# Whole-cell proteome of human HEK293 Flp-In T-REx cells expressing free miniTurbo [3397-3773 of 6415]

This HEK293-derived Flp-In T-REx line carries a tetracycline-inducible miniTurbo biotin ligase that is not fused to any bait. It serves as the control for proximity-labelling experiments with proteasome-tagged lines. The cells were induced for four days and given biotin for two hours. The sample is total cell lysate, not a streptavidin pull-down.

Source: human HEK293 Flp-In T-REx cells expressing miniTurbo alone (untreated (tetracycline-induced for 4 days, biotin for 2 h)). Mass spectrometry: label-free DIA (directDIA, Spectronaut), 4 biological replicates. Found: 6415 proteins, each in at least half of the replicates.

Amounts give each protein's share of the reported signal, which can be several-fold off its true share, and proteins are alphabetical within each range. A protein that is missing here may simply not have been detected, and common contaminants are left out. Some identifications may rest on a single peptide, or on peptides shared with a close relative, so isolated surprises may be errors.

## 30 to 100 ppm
ATP-binding cassette sub-family C member 4 (ABCC4)
Long-chain-fatty-acid--CoA ligase 4 (ACSL4)
Aminoacylase-1 (ACY1)
ATPase family gene 2 protein homolog A (AFG2A)
N(4)-(beta-N-acetylglucosaminyl)-L-asparaginase (AGA)
Chitobiosyldiphosphodolichol beta-mannosyltransferase (ALG1)
Alpha-ketoglutarate-dependent dioxygenase alkB homolog 4 (ALKBH4)
Anaphase-promoting complex subunit 10 (ANAPC10)
Anaphase-promoting complex subunit 5 (ANAPC5)
Ankyrin-3 (ANK3)
Rabankyrin-5 (ANKFY1)
AT-rich interactive domain-containing protein 1A (ARID1A)
Arrestin domain-containing protein 1 (ARRDC1)
Ankyrin repeat and SOCS box protein 6 (ASB6)
Activating signal cointegrator 1 complex subunit 3 (ASCC3)
Histone chaperone ASF1A (ASF1A)
Ubiquitin-like modifier-activating enzyme ATG7 (ATG7)
V-type proton ATPase 16 kDa proteolipid subunit c (ATP6V0C)
Methylglutaconyl-CoA hydratase, mitochondrial (AUH)
Bcl2-associated agonist of cell death (BAD)
BAR/IMD domain-containing adapter protein 2 (BAIAP2)
B-cell receptor-associated protein 31 (BCAP31)
B-cell lymphoma/leukemia 10 (BCL10)
Biogenesis of lysosome-related organelles complex 1 subunit 1 (BLOC1S1)
BMP-2-inducible protein kinase (BMP2K)
BolA-like protein 1 (BOLA1)
Ribosome biogenesis protein BOP1 (BOP1)
Golgi-resident adenosine 3',5'-bisphosphate 3'-phosphatase (BPNT2)
Bromodomain-containing protein 8 (BRD8)
TATA-binding protein-associated factor 172 (BTAF1)
Mitotic checkpoint serine/threonine-protein kinase BUB1 beta (BUB1B)
Uncharacterized protein C1orf198 (C1orf198)
Uncharacterized protein C9orf40 (C9orf40)
Cell adhesion molecule 4 (CADM4)
Guided entry of tail-anchored proteins factor CAMLG (CAMLG)
Soluble calcium-activated nucleotidase 1 (CANT1)
Adenylyl cyclase-associated protein 2 (CAP2)
Chromobox protein homolog 8 (CBX8)
Coiled-coil domain-containing protein 85C (CCDC85C)
Lymphocyte function-associated antigen 3 (CD58)
Cdc42 effector protein 4 (CDC42EP4)
CCAAT/enhancer-binding protein zeta (CEBPZ)
Ceramide synthase 5 (CERS5)
Centrin-2 (CETN2)
Centrin-3 (CETN3)
Craniofacial development protein 1 (CFDP1)
Chromodomain-helicase-DNA-binding protein 1-like (CHD1L)
Serine/threonine-protein kinase Chk1 (CHEK1)
Rab proteins geranylgeranyltransferase component A 2 (CHML)
Protein Churchill (CHURC1)
Protein CMSS1 (CMSS1)
CCR4-NOT transcription complex subunit 10 (CNOT10)
CCR4-NOT transcription complex subunit 11 (CNOT11)
CCR4-NOT transcription complex subunit 6-like (CNOT6L)
CCR4-NOT transcription complex subunit 7 (CNOT7)
Conserved oligomeric Golgi complex subunit 4 (COG4)
Conserved oligomeric Golgi complex subunit 8 (COG8)
COP9 signalosome complex subunit 7b (COPS7B)
COP9 signalosome complex subunit 9 (COPS9)
Cytochrome c oxidase copper chaperone (COX17)
Cytochrome c oxidase subunit 7A2-like, mitochondrial (COX7A2L)
Cleavage and polyadenylation specificity factor subunit 4 (CPSF4)
Protein disulfide isomerase CRELD2 (CRELD2)
Dihydropyrimidinase-related protein 1 (CRMP1)
RNA polymerase-associated protein CTR9 homolog (CTR9)
Dipeptidyl peptidase 1 (CTSC)
Procathepsin L (CTSL)
Protein CUSTOS (CUSTOS)
Spliceosome-associated protein CWC27 homolog (CWC27)
Dystroglycan 1 (DAG1)
Death domain-associated protein 6 (DAXX)
DDB1- and CUL4-associated factor 8 (DCAF8)
Serine/threonine-protein kinase DCLK1 (DCLK1)
Probable ATP-dependent RNA helicase DDX41 (DDX41)
ATP-dependent RNA helicase DDX51 (DDX51)
ATP-dependent RNA helicase DDX55 (DDX55)
DNA fragmentation factor subunit beta (DFFB)
Dihydroorotate dehydrogenase (quinone), mitochondrial (DHODH)
2-oxoadipate dehydrogenase complex component E1 (DHTKD1)
ATP-dependent RNA helicase DHX33 (DHX33)
Probable ATP-dependent RNA helicase DHX40 (DHX40)
Disco-interacting protein 2 homolog B (DIP2B)
Homeobox protein DLX-5 (DLX5/DLX2)
DNA methyltransferase 1-associated protein 1 (DMAP1)
DnaJ homolog subfamily C member 12 (DNAJC12)
DnaJ homolog subfamily C member 21 (DNAJC21)
Dedicator of cytokinesis protein 7 (DOCK7)
Dual specificity protein phosphatase 12 (DUSP12)
Evolutionarily conserved signaling intermediate in Toll pathway, mitochondrial (ECSIT)
Translation initiation factor eIF2B subunit beta (EIF2B2)
ELMO domain-containing protein 2 (ELMOD2)
GTPase Era, mitochondrial (ERAL1)
General transcription and DNA repair factor IIH helicase/translocase subunit XPB (ERCC3)
Endoplasmic reticulum-Golgi intermediate compartment protein 2 (ERGIC2)
ERO1-like protein beta (ERO1B)
Epithelial splicing regulatory protein 2 (ESRP2)
Ethanolamine kinase 1 (ETNK1)
Exocyst complex component 2 (EXOC2)
Exocyst complex component 8 (EXOC8)
FAS-associated factor 2 (FAF2)
Protein FAM114A2 (FAM114A2)
Constitutive coactivator of PPAR-gamma-like protein 1 (FAM120A)
Constitutive coactivator of peroxisome proliferator-activated receptor gamma (FAM120B)
Soluble lamin-associated protein of 75 kDa (FAM169A)
Phenylalanine--tRNA ligase, mitochondrial (FARS2)
FAST kinase domain-containing protein 2, mitochondrial (FASTKD2)
F-box/LRR-repeat protein 18 (FBXL18)
UDP-glucose 4-epimerase (GALE)
N-acetylgalactosamine kinase (GALK2)
1,4-alpha-glucan-branching enzyme (GBE1)
Gem-associated protein 7 (GEMIN7)
ADP-ribosylation factor-binding protein GGA1 (GGA1)
D-glucuronyl C5-epimerase (GLCE)
Glycine dehydrogenase (decarboxylating), mitochondrial (GLDC)
Golgi apparatus protein 1 (GLG1)
Glycolipid transfer protein (GLTP)
Protein GOLM2 (GOLM2)
Golgi-associated PDZ and coiled-coil motif-containing protein (GOPC)
Golgi pH regulator A (GPR89A/GPR89B)
G-protein-signaling modulator 1 (GPSM1)
Probable glutathione peroxidase 8 (GPX8)
GRIP1-associated protein 1 (GRIPAP1)
General transcription factor IIF subunit 2 (GTF2F2)
General transcription factor 3C polypeptide 6 (GTF3C6)
Glycogenin-1 (GYG1)
Very-long-chain (3R)-3-hydroxyacyl-CoA dehydratase 2 (HACD2)
HAUS augmin-like complex subunit 8 (HAUS8)
E3 ubiquitin-protein ligase HECTD1 (HECTD1)
HLA class I histocompatibility antigen, C alpha chain (HLA-C)
Homer protein homolog 1 (HOMER1)
Homer protein homolog 2 (HOMER2)
Histone PARylation factor 1 (HPF1)
Estradiol 17-beta-dehydrogenase 11 (HSD17B11)
Heat shock 70 kDa protein 13 (HSPA13)
Heat shock-related 70 kDa protein 2 (HSPA2)
Protein-S-isoprenylcysteine O-methyltransferase (ICMT)
Gamma-interferon-inducible lysosomal thiol reductase (IFI30)
Cation-independent mannose-6-phosphate receptor (IGF2R)
Protein Red (IK)
U3 small nucleolar ribonucleoprotein protein IMP3 (IMP3)
Alpha-internexin (INA)
Inverted formin-2 (INF2)
Iron-sulfur cluster assembly 1 homolog, mitochondrial (ISCA1)
E3 ubiquitin-protein ligase Itchy homolog (ITCH)
Intersectin-1 (ITSN1)
Protein IWS1 homolog (IWS1)
Bifunctional arginine demethylase and lysyl-hydroxylase JMJD6 (JMJD6)
Histone acetyltransferase KAT7 (KAT7)
Kelch repeat and BTB domain-containing protein 11 (KBTBD11)
KH homology domain-containing protein 4 (KHDC4)
KH domain-containing, RNA-binding, signal transduction-associated protein 3 (KHDRBS3)
Dyslexia-associated protein KIAA0319-like protein (KIAA0319L)
Kinesin-like protein KIF3A (KIF3A)
Kinesin-like protein KIFC1 (KIFC1)
L-2-hydroxyglutarate dehydrogenase, mitochondrial (L2HGDH)
Lysophosphatidylcholine acyltransferase 1 (LPCAT1)
Leucine-rich repeat flightless-interacting protein 1 (LRRFIP1)
Leucine-rich repeat flightless-interacting protein 2 (LRRFIP2)
E3 ubiquitin-protein ligase listerin (LTN1)
Leucine zipper transcription factor-like protein 1 (LZTFL1)
Microtubule-actin cross-linking factor 1, isoforms 1/2/3/4/5 (MACF1)
Mitotic spindle assembly checkpoint protein MAD2B (MAD2L2)
MAP7 domain-containing protein 1 (MAP7D1)
Mitogen-activated protein kinase 8 (MAPK8)
Serine/threonine-protein kinase MARK2 (MARK2)
MTOR-associated protein MEAK7 (MEAK7)
Mediator of RNA polymerase II transcription subunit 23 (MED23)
Mediator of RNA polymerase II transcription subunit 29 (MED29)
eEF1A lysine and N-terminal methyltransferase (METTL13)
RNA N(6)-adenosine-methyltransferase METTL16 (METTL16)
Mitofusin-2 (MFN2)
Mesoderm induction early response protein 1 (MIER1)
Proliferation marker protein Ki-67 (MKI67)
DNA mismatch repair protein Mlh1 (MLH1)
Motor neuron and pancreas homeobox protein 1 (MNX1)
MOB-like protein phocein (MOB4)
Adenylyltransferase and sulfurtransferase MOCS3 (MOCS3)
Mortality factor 4-like protein 2 (MORF4L2)
MAGUK p55 subfamily member 2 (MPP2)
Large ribosomal subunit protein bL28m (MRPL28)
Large ribosomal subunit protein mL55 (MRPL55)
Small ribosomal subunit protein uS3m (MRPS24)
Protein misato homolog 1 (MSTO1)
NADH-ubiquinone oxidoreductase chain 4 (MT-ND4)
5-formyltetrahydrofolate cyclo-ligase (MTHFS)
Serine/threonine-protein kinase mTOR (MTOR)
Methionine synthase reductase (MTRR)
Matrix-remodeling-associated protein 7 (MXRA7)
Myeloid-associated differentiation marker (MYADM)
Myosin-9 (MYH9)
Myosin regulatory light chain 12B (MYL12B)
Unconventional myosin-Ic (MYO1C)
Unconventional myosin-Ie (MYO1E)
Mitotic-spindle organizing protein 2A (MZT2A)
N-alpha-acetyltransferase 16, NatA auxiliary subunit (NAA16)
N-alpha-acetyltransferase 30 (NAA30)
SOSS complex subunit B1 (NABP2)
N-acylneuraminate-9-phosphatase (NANP)
Neural cell adhesion molecule 1 (NCAM1)
Condensin-2 complex subunit G2 (NCAPG2)
Nuclear cap-binding protein subunit 3 (NCBP3)
NCK-interacting protein with SH3 domain (NCKIPSD)
NADH dehydrogenase [ubiquinone] 1 beta subcomplex subunit 6 (NDUFB6)
Nectin-2 (NECTIN2)
Serine/threonine-protein kinase Nek9 (NEK9)
Sialidase-1 (NEU1)
Protein Niban 2 (NIBAN2)
Nucleolar complex protein 4 homolog (NOC4L)
U3 small nucleolar RNA-associated protein NOL7 (NOL7)
Ribosome biogenesis protein NOP53 (NOP53)
NPC intracellular cholesterol transporter 1 (NPC1)
tRNA (cytosine(72)-C(5))-methyltransferase NSUN6 (NSUN6)
5'-nucleotidase domain-containing protein 3 (NT5DC3)
Endonuclease III-like protein 1 (NTHL1)
NAD-capped RNA hydrolase NUDT12 (NUDT12)
Nucleoporin NUP188 (NUP188)
Origin recognition complex subunit 3 (ORC3)
Paladin (PALD1)
Mitochondrial import inner membrane translocase subunit TIM16 (PAM16)
PAN2-PAN3 deadenylation complex catalytic subunit PAN2 (PAN2)
PAX3- and PAX7-binding protein 1 (PAXBP1)
Pyruvate carboxylase, mitochondrial (PC)
[Pyruvate dehydrogenase (acetyl-transferring)] kinase isozyme 1, mitochondrial (PDK1)
PDZ and LIM domain protein 3 (PDLIM3)
Pyruvate dehydrogenase phosphatase regulatory subunit, mitochondrial (PDPR)
p53 and DNA damage-regulated protein 1 (PDRG1)
Peroxisomal biogenesis factor 19 (PEX19)
Peroxisomal targeting signal 1 receptor (PEX5)
Polyhomeotic-like protein 2 (PHC2)
Lysine-specific demethylase PHF2 (PHF2)
Histone lysine demethylase PHF8 (PHF8)
Phosphatidylinositol 5-phosphate 4-kinase type-2 gamma (PIP4K2C)
Serine/threonine-protein kinase N3 (PKN3)
Multifunctional procollagen lysine hydroxylase and glycosyltransferase LH3 (PLOD3)
Podocalyxin-like protein 2 (PODXL2)
DNA polymerase delta subunit 3 (POLD3)
DNA polymerase epsilon subunit 2 (POLE2)
DNA-directed RNA polymerase I subunit RPA1 (POLR1A)
DNA-directed RNA polymerase I subunit RPA49 (POLR1E)
DNA-directed RNA polymerase I subunit RPA34 (POLR1G)
Protein O-mannose kinase (POMK)
Serum paraoxonase/arylesterase 2 (PON2)
Protein phosphatase inhibitor 2 (PPP1R2)
Peptidylprolyl isomerase domain and WD repeat-containing protein 1 (PPWD1)
Protein kinase C iota type (PRKCI)
Serine/threonine-protein kinase D2 (PRKD2)
Polypyrimidine tract-binding protein 2 (PTBP2)
Tyrosine-protein phosphatase non-receptor type 9 (PTPN9)
Poliovirus receptor (PVR)
Periodic tryptophan protein 2 homolog (PWP2)
Nicotinate-nucleotide pyrophosphorylase [carboxylating] (QPRT)
Transcriptional regulator QRICH1 (QRICH1)
Rab11 family-interacting protein 1 (RAB11FIP1)
Ras-related protein Rab-1B (RAB1B)
Ras-related protein Rab-34 (RAB34)
Ras-related protein Rab-35 (RAB35)
Geranylgeranyl transferase type-2 subunit beta (RABGGTB)
Ras-related C3 botulinum toxin substrate 3 (RAC3)
Rac GTPase-activating protein 1 (RACGAP1)
RAF proto-oncogene serine/threonine-protein kinase (RAF1)
Ras-related protein Rap-2c (RAP2C)
Retinoblastoma-associated protein (RB1)
Ribosomal biogenesis factor (RBIS)
Recombining binding protein suppressor of hairless (RBPJ)
RCC1 domain-containing protein 1 (RCCD1)
Retinol dehydrogenase 10 (RDH10)
Receptor expression-enhancing protein 2 (REEP2)
Mitochondrial Rho GTPase 1 (RHOT1)
RAD50-interacting protein 1 (RINT1)
Ribosomal oxygenase 1 (RIOX1)
E3 ubiquitin-protein transferase RMND5A (RMND5A)
E3 ubiquitin-protein ligase BRE1A (RNF20)
RING finger protein 214 (RNF214)
E3 ubiquitin-protein ligase RNF25 (RNF25)
RING-box protein 2 (RNF7)
mRNA-capping enzyme (RNGTT)
Ribonuclease P protein subunit p38 (RPP38)
Ras-related protein R-Ras2 (RRAS2)
RRP15-like protein (RRP15)
U3 small nucleolar RNA-interacting protein 2 (RRP9)
Probable ribosome biogenesis protein RLP24 (RSL24D1)
Sterile alpha motif domain-containing protein 11 (SAMD11)
Histone deacetylase complex subunit SAP130 (SAP130)
Histone deacetylase complex subunit SAP30 (SAP30)
Suppressor APC domain-containing protein 2 (SAPCD2)
DNA-binding protein SATB1 (SATB1)
SR-related and CTD-associated factor 4 (SCAF4)
Secernin-2 (SCRN2)
Secernin-3 (SCRN3)
Stromal cell-derived factor 2 (SDF2)
Protein transport protein Sec24D (SEC24D)
Thioredoxin reductase-like selenoprotein T (SELENOT)
Selenide, water dikinase 2 (SEPHS2)
Splicing factor 3B subunit 5 (SF3B5)
Small glutamine-rich tetratricopeptide repeat-containing protein beta (SGTB)
Apoptosis regulatory protein Siva (SIVA1)
Spindle and kinetochore-associated protein 3 (SKA3)
Electrogenic aspartate/glutamate antiporter SLC25A12, mitochondrial (SLC25A12)
Mitochondrial thiamine pyrophosphate carrier (SLC25A19)
Mitochondrial glutamate carrier 1 (SLC25A22)
High affinity copper uptake protein 1 (SLC31A1)
Acetyl-coenzyme A transporter 1 (SLC33A1)
Solute carrier family 35 member F2 (SLC35F2)
Zinc transporter ZIP10 (SLC39A10)
Kanadaptin (SLC4A1AP)
Sodium-dependent multivitamin transporter (SLC5A6)
Mothers against decapentaplegic homolog 4 (SMAD4)
SWI/SNF-related matrix-associated actin-dependent regulator of chromatin subfamily A containing DEAD/H box 1 (SMARCAD1)
SWI/SNF-related matrix-associated actin-dependent regulator of chromatin subfamily D member 1 (SMARCD1)
Nonsense-mediated mRNA decay factor SMG8 (SMG8)
Superoxide dismutase [Cu-Zn] (SOD1)
Spermatogenesis-associated serine-rich protein 2 (SPATS2)
Maspardin (SPG21)
Sequestosome-1 (SQSTM1)
SLIT-ROBO Rho GTPase-activating protein 2 (SRGAP2)
Cohesin subunit SA-2 (STAG2)
Serine/threonine-protein kinase 3 (STK3)
Spermatid perinuclear RNA-binding protein (STRBP)
Striatin-3 (STRN3)
Syntaxin-4 (STX4)
Syntaxin-5 (STX5)
SURP and G-patch domain-containing protein 1 (SUGP1)
SURP and G-patch domain-containing protein 2 (SUGP2)
Surfeit locus protein 2 (SURF2)
Surfeit locus protein 6 (SURF6)
Small VCP/p97-interacting protein (SVIP)
Synaptophysin (SYP)
tRNA (guanosine(18)-2'-O)-methyltransferase TARBP1 (TARBP1)
Deoxyribonuclease TATDN1 (TATDN1)
TBC1 domain family member 24 (TBC1D24)
TBC1 domain family member 9B (TBC1D9B)
TATA-box-binding protein (TBP)
TATA box-binding protein-like 1 (TBPL1)
Transcription factor Dp-1 (TFDP1)
Cytotoxic granule associated RNA binding protein TIA1 (TIA1)
Protein timeless homolog (TIMELESS)
Complex I assembly factor TIMMDC1, mitochondrial (TIMMDC1)
Transmembrane 9 superfamily member 1 (TM9SF1)
Cell cycle control protein 50A (TMEM30A)
Thiol S-methyltransferase TMT1B (TMT1B)
Torsin-1A (TOR1A)
Cellular tumor antigen p53 (TP53)
Trafficking protein particle complex subunit 2 (TRAPPC2/TRAPPC2B)
Tripartite motif-containing protein 26 (TRIM26)
E3 ubiquitin-protein ligase TRIM32 (TRIM32)
tRNA (guanine(10)-N(2))-methyltransferase TRMT11 (TRMT11)
U5 small nuclear ribonucleoprotein TSSC4 (TSSC4)
Ubiquitin-protein ligase E3A (UBE3A)
Ubiquitin conjugation factor E4 A (UBE4A)
E3 ubiquitin-protein ligase UBR5 (UBR5)
UBX domain-containing protein 6 (UBXN6)
Uridine-cytidine kinase 1 (UCK1)
Regulator of nonsense transcripts 3B (UPF3B)
Unconventional prefoldin RPB5 interactor 1 (URI1)
Ubiquitin carboxyl-terminal hydrolase 15 (USP15)
Ubiquitin carboxyl-terminal hydrolase 19 (USP19)
Ubiquitin carboxyl-terminal hydrolase 48 (USP48)
Small subunit processome component 20 homolog (UTP20)
Vacuolar protein sorting-associated protein 16 homolog (VPS16)
WW domain-containing adapter protein with coiled-coil (WAC)
Putative WAS protein family homolog 3 (WASH3P/WASH2P)
WASH complex subunit 2C (WASHC2C)
WD repeat-containing protein 36 (WDR36)
WD repeat-containing protein 37 (WDR37)
WD repeat-containing protein 48 (WDR48)
tRNA (34-2'-O)-methyltransferase regulator WDR6 (WDR6)
WD repeat-containing protein 76 (WDR76)
WD repeat-containing protein WRAP73 (WRAP73)
Transcriptional repressor protein YY1 (YY1)
Zinc finger BED domain-containing protein 4 (ZBED4)
Zinc finger CCCH domain-containing protein 11A (ZC3H11A)
Zinc finger CCCH domain-containing protein 14 (ZC3H14)
Zinc finger CCCH domain-containing protein 4 (ZC3H4)
Zinc finger protein 64 (ZFP64)
E3 ubiquitin-protein ligase ZFP91 (ZFP91)
Zinc finger protein 638 (ZNF638)
Zinc finger HIT domain-containing protein 3 (ZNHIT3)